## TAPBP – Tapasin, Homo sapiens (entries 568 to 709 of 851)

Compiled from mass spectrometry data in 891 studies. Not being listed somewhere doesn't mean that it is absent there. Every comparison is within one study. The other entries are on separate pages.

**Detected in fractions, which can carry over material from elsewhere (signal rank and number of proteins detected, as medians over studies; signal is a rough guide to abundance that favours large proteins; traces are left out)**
MDA-MB-231 cells, membranes	no. 310 of 4300 (1 study)
glioblastoma cells, mitochondria-associated membranes	no. 420 of 7500 (1 study)
cerebral cortex, microvessels	no. 450 of 6100 (1 study)
N/TERT keratinocytes, cell surface	no. 340 of 2800 (1 study)
PNT2 cells, membranes	no. 350 of 3000 (1 study)
THP-1 macrophages, lipid droplets	no. 260 of 1600 (1 study)
16HBE14o- cells, microvesicles	no. 530 of 3800 (1 study)
blood plasma, extracellular vesicles	no. 440 of 2700 (2 studies, 260 to 630)
trophectoderm stem cells, cell surface	no. 290 of 1000 (1 study)
skin, amyloid fibril extract	no. 410 of 1900 (1 study)
ascites, extracellular vesicles	no. 550 of 2900 (1 study)
trophectoderm stem cells, nanovesicles	no. 500 of 2100 (1 study)
lung adenocarcinoma cell lines, membranes	no. 510 of 2200 (1 study)
AMO-1 cells, cell surface	no. 650 of 3400 (1 study)
metastatic melanoma tissue, extracellular vesicles	no. 920 of 6000 (1 study)
NCI-H358 cells in decellularized lung scaffold, extracellular matrix extract (Homo sapiens with Rattus norvegicus)	no. 690 of 3000 (1 study)
A549 cells, early endosomes (Homo sapiens with Influenza A virus)	no. 1100 of 7400 (1 study)
SK-N-AS cells, plasma membrane	no. 910 of 4400 (1 study)
engineered vascular tissue, ECM-enriched extract (guanidine)	no. 1200 of 7800 (1 study)
fibroblasts, mitochondria-enriched membranes	no. 780 of 3100 (1 study)
A549 cells, late endosomes (Homo sapiens with Influenza A virus)	no. 1200 of 7200 (1 study)
engineered vascular tissue, soluble extract	no. 1300 of 8100 (1 study)
NCI-H358 tumoroids, extracellular matrix extract	no. 740 of 2500 (1 study)
SK-BR-3 cells, membranes	no. 730 of 2500 (1 study)
myoblasts, membranes	no. 820 of 3000 (1 study)
MM.1S cells, cell surface	no. 840 of 2900 (1 study)
foreskin fibroblasts, nucleus	no. 1100 of 4500 (1 study)
16HBE14o- cells, microvesicles (Homo sapiens with Mycobacteroides abscessus)	no. 1200 of 4500 (1 study)
vascular smooth muscle cells, extracellular vesicles	no. 1100 of 3900 (1 study)
HEK293 cells, mitochondria	no. 1500 of 7000 (2 studies, 1400 to 1500)
MDA-MB-231 cells, nucleus	no. 1200 of 4600 (1 study)
foreskin fibroblasts, cytoplasm	no. 1400 of 5900 (1 study)
IMR-90 cells, soluble fraction	no. 1600 of 7100 (1 study)
IMR-90 cells, insoluble fraction	no. 2000 of 7300 (1 study)

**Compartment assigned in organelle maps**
endoplasmic reticulum	MRC-5 cells, fibroblasts, liver, THP-1 cells, A549 cells

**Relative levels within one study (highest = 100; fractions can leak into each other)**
upper aerodigestive tract cancer cell lines 100, kidney cancer cell lines 90, central nervous system cancer cell lines 73, breast cancer cell lines 67, down to liver cancer cell lines 28
hCMEC/D3 cells crude membranes 100, hCMEC/D3 cells plasma membrane 77, HBMEC/ciB cells crude membranes 62, HBMEC/ciB cells plasma membrane 47
HCC1187 cells 100, HCC70 cells 80, HCC1954 cells 61, BT-549 cells 57, down to MCF7 cells 31
HCC38 cells 100, SUM149PT cells 88, MDA-MB-157 cells 83, BT-20 cells 69, down to CAL-51 cells 38
Kupffer cells 100, hepatic stellate cells 44, liver sinusoidal endothelial cells 35, hepatocytes 24
SUP-B15 cells cell surface 100, EBV B lymphoblastoid cells cell surface 88, TOM-1 cells cell surface 56, REH cells cell surface 40, down to KOPN-8 cells cell surface 21
MM1 cells 100, SD-1 cells 88, SET-2 cells 85, KG-1 cells 70, down to Kasumi-1 cells 10
SK-MEL-3 cells 100, RPMI-7951 cells 88, SH-4 cells 33, G-361 cells 28, down to A375 cells 16
TALL-104 cells 100, COG-LL-356h cells 84, CCRF-SB cells 78, SUP-B15 cells 61, down to A3 cells 34
SU.86.86 cells 100, KYSE-270 cells 36, TT cells 25, COR-L24 cells 2
PNT2 cells membranes 100, SK-BR-3 cells membranes 42, Caco-2 cells membranes 18
HUVEC 100, iPSC-derived endothelial cells 22, induced pluripotent stem cells 14
fractions of trophectoderm stem cells: nanovesicles 100, extracellular vesicles 33, whole 22
CAL-33 cells 100, Jurkat cells 98, SK-N-AS cells 39, HEK293T cells 18
stromal vascular fraction 100, white adipose tissue 31, adipocytes 11
SNU-387 cells 100, PLC/PRF/5 cells 27, HLF cells 23, PH5CH hepatocytes 21, down to HuH-6 cells 2
NCI-H2030 cells 100, A431 cells 78, NCI-H1975 cells 66, Jurkat cells 57, down to BLM cells 11
PANC-1 cells 100, Panc 10.05 cells 43, SW1990 cells 31, MIA PaCa-2 cells 25, down to AsPC-1 cells 3
GAMG cells 100, Jurkat cells 91, RKO cells 80, HepG2 cells 80, down to K562 cells 5
SNU-387 cells 100, PH5CH-LTm cells 32, PLC/PRF/5 cells 27, PH5CM-LTb1 cells 27, down to Huh-6 cells 2
GIN8 cells 100, GIN28 cells 61, GIN31 cells 46, astrocytes 40
GIN8 cells membranes 100, GIN31 cells membranes 61, GIN28 cells membranes 50, astrocytes membranes 28
JHOC-5 cells 100, OVSAHO cells 93, CaOV3 cells 69, A2780 cells 69, down to NIH:OVCAR-3 cells 15
gastric tumor tissue immune cells 100, gastric tumor tissue 55, gastric tumor stroma 42
NOMO-1 cells 100, MOLM-16 cells 40, K562 cells 5
fractions of MDA-MB-231 cells: motile vesicles 100, blebbisomes 52, large extracellular vesicles 38, small extracellular vesicles 2

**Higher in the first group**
6 Gy irradiation (48 h) vs untreated, in PBRM1 knockout cells [human 1BR3-hTERT immortalized fibroblasts]: 1.4x (n=2)
gefitinib (48 h) vs untreated, both with control siRNA [human A431 epidermoid carcinoma cells]: 1.4x (n=3)
PR8 wild-type influenza A virus infection vs mock [human A549 cells]: 1.5x (n=6)
IFNα (500 U/ml, 16 h) vs no IFNα, in V5-EGFP expressing cells [human A549 cells expressing doxycycline-induced V5-tagged proteins]: 4x (n=3)
interferon alpha (500 U/mL, 16 h) vs untreated, in eGFP-expressing cells [human A549 cells with doxycycline-induced expression of a V5-tagged protein]: 3x (n=3)
cisplatin vs dimethylformamide vehicle [human A549 lung carcinoma cells]: 1.5x (n=5)
wild-type IFN-beta 1x vs mock [human A549 lung epithelial cells carrying an ISG15-promoter Renilla reporter (AIR cells)]: 2x (n=3)
wild-type IFN-beta 10x vs mock [human A549 lung epithelial cells carrying an ISG15-promoter Renilla reporter (AIR cells)]: 4x (n=3)
IFN-beta deltaS13 1x vs mock [human A549 lung epithelial cells carrying an ISG15-promoter Renilla reporter (AIR cells)]: 3.6x (n=3)
IFN-beta deltaS13 10x vs mock [human A549 lung epithelial cells carrying an ISG15-promoter Renilla reporter (AIR cells)]: 5.7x (n=3)
IFN-beta deltaS13 vs wild-type IFN-beta, both at 1x dose [human A549 lung epithelial cells carrying an ISG15-promoter Renilla reporter (AIR cells)]: 1.8x (n=3)
3D culture vs 2D adherent culture, control shGFP cells [human A673 Ewing sarcoma cells]: 1.5x (n=3)
nsp15 H235A EndoU mutant vs wild-type SARS-CoV-2 (48 h) [human stem cell-derived lung alveolar type II epithelial cells]: 4.8x (n=3)
nsp15 H235A EndoU mutant vs wild-type SARS-CoV-2 (72 h) [human stem cell-derived lung alveolar type II epithelial cells]: 10x (n=3)
nsp15 K290A EndoU mutant vs wild-type SARS-CoV-2 (72 h) [human stem cell-derived lung alveolar type II epithelial cells]: 12x (n=3)
interferon gamma vs untreated [cultured human aortic endothelial cells]: 5.2x (n=2)
Crohn's disease affected area vs control [ascending colon biopsies from pediatric patients]: 3.9x (n=32)
ulcerative colitis affected area vs control [ascending colon biopsies from pediatric patients]: 2.4x (n=30)
interferon-gamma vs untreated [immortalized fetal human astrocytes (SV40)]: 3.6x (n=3)
EBV infection (14 days) vs uninfected [primary B cells isolated from human peripheral blood and cultured]: 1.3x (n=3)
EBV infection (28 days) vs uninfected [primary B cells isolated from human peripheral blood and cultured]: 1.7x (n=3)
adipogenic differentiation (14 days) vs undifferentiated [human bone marrow-derived mesenchymal stromal cells expanded in culture]: 2.7x (n=5)
interferon gamma vs untreated [cultured human brain endothelial cells]: 5.3x (n=3)
triple-negative breast tumor vs matched adjacent non-tumor tissue [surgically resected breast tissue from patients with triple-negative breast cancer]: 3x (n=9)
TNFa-mix vs untreated [human Caco-2 cells]: 5.9x (n=6)
SARS-CoV-2 infection (24 h) vs mock [human Caco-2 cells]: 1.4x (n=3)
ancestral SARS-CoV-2 (3 days) vs UV-inactivated ancestral virus [human Calu-3 lung adenocarcinoma cells]: 2.2x (n=3)
ancestral SARS-CoV-2 (3 days) vs not infected [human Calu-3 lung adenocarcinoma cells]: 2.4x (n=3)
alpha variant SARS-CoV-2 (3 days) vs not infected [human Calu-3 lung adenocarcinoma cells]: 2.3x (n=3)
ancestral SARS-CoV-2 (7 days) vs UV-inactivated ancestral virus [human Calu-3 lung adenocarcinoma cells]: 1.7x (n=3); this study has 2 more such comparisons
interferon gamma vs untreated [cultured human cardiac endothelial cells]: 4.9x (n=3)
doxycycline-induced EWSR1-ERG knockdown vs untreated [human CHLA-25 Ewing sarcoma cells with doxycycline-inducible EWSR1-ERG shRNA]: 1.6x (n=3)
48 h after BCR stimulation vs before stimulation [primary chronic lymphocytic leukemia B cells from peripheral blood of patients, cultured ex vivo]: 1.7x (n=6)
96 h after BCR stimulation vs before stimulation [primary chronic lymphocytic leukemia B cells from peripheral blood of patients, cultured ex vivo]: 1.7x (n=6)
colon tumour vs non-tumour mucosa [extracellular vesicles isolated from the interstitium of human colon tissue]: 2.3x (n=10)
inflamed Crohn's disease vs non-IBD control [colon mucosa from surgical resections of humans]: 2.1x (n=8)
differentiated cells vs stem cells [differentiated epithelial cells of human colon organoids grown in vitro vs stem cells of human colon organoids grown in vitro]: 1.6x (n=3)
interferon gamma (600 ng/ml, 48 h) vs DMSO vehicle control [colorectal cancer patient-derived organoid cells expanded in culture]: 3.3x (n=3)
colorectal adenocarcinoma vs matched benign colonic mucosa [colorectal adenocarcinoma tissue of colorectal cancer patients vs colonic mucosa of colorectal cancer patients]: 1.7x (n=15)
Torin plus ATR inhibitor vs Torin alone [cultured human cells (FamC set)]: 1.4x (n=4)
rosiglitazone vs solvent control [adipocytes differentiated in culture from stromal vascular fraction cells of human subcutaneous adipose tissue]: 1.6x (n=7)
DRESS vs healthy skin [pan-cytokeratin-positive keratinocytes laser-microdissected from FFPE skin biopsies of people]: 4.4x (n=5)
toxic epidermal necrolysis vs healthy skin [pan-cytokeratin-positive keratinocytes laser-microdissected from FFPE skin biopsies of people]: 4.7x (n=5)
active eosinophilic esophagitis vs controls without active disease [esophageal biopsies from people]: 2.6x (n=15)
doxycycline-induced EWSR1-FLI1 knockdown vs untreated [human EW-1 Ewing sarcoma cells with doxycycline-inducible EWSR1-FLI1 shRNA]: 1.6x (n=3)
HSV-1 infection 36 h vs 0 h [human gingival fibroblasts cultured in vitro]: 2.4x (n=3)
HSV-1 infection 48 h vs 0 h [human gingival fibroblasts cultured in vitro]: 2.7x (n=3)
HSV-1 infection 72 h vs 0 h [human gingival fibroblasts cultured in vitro]: 3.1x (n=3)
YRDC knockdown vs control knockdown, both in high threonine medium [human GSC456 glioblastoma stem cells]: 1.7x (n=4)
IL-1β vs vehicle control [human HaCaT keratinocyte cell pellets]: 2.3x (n=5)
USP18 knockout vs wild type, both treated with IFN [human HAP1 cells]: 7.5x (n=3)
IFNγ vs untreated [human HAP1 wild-type cells]: 6.1x (n=3)
IFNγ vs untreated, in TAP2 knockout cells [human HAP1 TAP2 knockout cells]: 5.2x (n=3)
MRPS31 knockout vs wild type [human HEK293 cells]: 3x (n=4)
chronic heat stress 39 °C for 4 days vs 37 °C, wild type [human HEK293T cells]: 1.7x (n=3)
AIFM1 knockout vs wild type [AIFM1 complex size-exclusion fractions (100-200 kDa) of lysates from human HEK293T cells]: quantified only in AIFM1 KO (n=4)
HCMV infection (48 h) vs mock, in wild-type cells [human HFF-1 foreskin fibroblasts]: 2.5x (n=4)
HCMV infection (72 h) vs mock, in wild-type cells [human HFF-1 foreskin fibroblasts]: 2.3x (n=4)
HCMV infection (48 h) vs mock, in ZAP knockout cells [human HFF-1 foreskin fibroblasts]: 2.1x (n=4)
HCMV infection (72 h) vs mock, in ZAP knockout cells [human HFF-1 foreskin fibroblasts]: 2.2x (n=4)
venetoclax-azacitidine resistant subline vs parental [human HL-60 acute myeloid leukemia cells]: 2x (n=4)
RSL3 vs vehicle (DMSO) [human HT-1080 fibrosarcoma cells]: 1.6x (n=3)
interferon gamma vs untreated [cultured human umbilical vein endothelial cells]: 5.4x (n=3)
replicative senescent vs proliferative, both ATP-supplemented [NP-40-insoluble fraction of human IMR90 lung fibroblasts]: 1.8x (n=4)
serum starvation (0.01% FBS, 1 day) vs complete medium [proliferative early-passage human IMR90 lung fibroblasts]: 1.6x (n=3)
replicative senescence vs proliferative cells [human IMR90 lung fibroblasts]: 1.5x (n=4)
induced hepatocytes vs iPSCs, both control [induced hepatocytes differentiated from human iPSCs in culture vs human induced pluripotent stem cells]: 6.7x (n=5)
lesional psoriasis skin vs healthy control skin [laser-microdissected inner epidermis (excluding stratum corneum) of human skin biopsies]: 1.7x (n=8)
Crohn's disease vs healthy control [intestinal biopsies (ileum or colon) from newly diagnosed, treatment-naive patients and healthy controls]: 2.1x (n=67)
TNFα and IL-1β stimulation (14 days) vs unstimulated [small extracellular vesicles from the supernatant of human iPSC-derived astrocytes]: quantified only in TNFα+IL-1β D14 (n=5)
day 17 of differentiation vs day 0 [human induced pluripotent stem cells differentiated into keratinocytes in culture]: 6.3x (n=5)
IFNγ plus LPS vs IL-4 (48 h) [macrophages differentiated from human induced pluripotent stem cells]: 6.1x (n=3)
apical-out suspension culture vs Matrigel culture, both in differentiation medium for 6 days [human jejunal enteroids derived from adult stem cells]: 3.1x (n=4)
CTL019 CAR-T cells (3 days) vs no CAR-T cells, non-targeting control [human JeKo-1 mantle cell lymphoma cells with CRISPR activation]: 5.1x (n=3)
pitavastatin (24 h) vs DMSO, in BRAF-inhibitor resistant cells [human K029A melanoma cells]: 1.3x (n=3)
interferon gamma vs untreated [cultured human kidney endothelial cells]: 3.9x (n=3)
differentiation day 2 (48 h) vs proliferating myoblasts (day -1) [immortalized human KM155C25 skeletal muscle satellite cells]: 1.3x (n=3)
differentiation day 3 (72 h) vs proliferating myoblasts (day -1) [immortalized human KM155C25 skeletal muscle satellite cells]: 1.4x (n=3)
differentiation day 4 (96 h) vs proliferating myoblasts (day -1) [immortalized human KM155C25 skeletal muscle satellite cells]: 1.5x (n=3)
lymphocyte-rich hepatocellular carcinoma vs adjacent normal tissue [formalin-fixed paraffin-embedded liver tissue from patients with hepatocellular carcinoma]: 3.4x (n=13)
hepatocellular carcinoma tumor vs adjacent non-tumorous liver [immune cell-depleted cell pellets (tumor, hepatocyte and stromal cells) from liver tissue of patients with hepatocellular carcinoma]: 2.6x (n=29)